MRC2 – C-type mannose receptor 2, Macaca mulatta

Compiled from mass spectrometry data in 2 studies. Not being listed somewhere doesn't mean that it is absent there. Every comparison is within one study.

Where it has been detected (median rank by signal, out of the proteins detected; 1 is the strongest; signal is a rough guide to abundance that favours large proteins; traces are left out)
skin of back — #1600 of 5300 (1 study)
facial skin — #1600 of 3400 (1 study)
femoral artery — #1900 of 3500 (1 study)
femoral vein — #2000 of 3300 (1 study)
ileocecum — #2600 of 5300 (1 study)
fallopian tube — #3400 of 6400 (1 study)
thymus — #4800 of 6800 (1 study)

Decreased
gestation day 110 vs day 85, in albumin-depleted amniotic fluid from pregnant rhesus macaques: 1.8-fold (n=7)
gestation day 135 vs day 85, in albumin-depleted amniotic fluid from pregnant rhesus macaques: 2.4-fold (n=7)
gestation day 135 vs day 110, in albumin-depleted amniotic fluid from pregnant rhesus macaques: 1.3-fold (n=7)